# PSMB2 – Proteasome subunit beta, Cavia porcellus [A0A286XVA7]

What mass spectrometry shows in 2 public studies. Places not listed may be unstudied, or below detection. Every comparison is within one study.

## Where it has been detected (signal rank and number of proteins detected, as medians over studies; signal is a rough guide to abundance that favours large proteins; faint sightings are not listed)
- cochlea — no. 640 of 1300 (1 study)
- retina — no. 1500 of 6600 (1 study)
- choroid — no. 2000 of 6700 (1 study)
- sclera — no. 2300 of 6100 (1 study)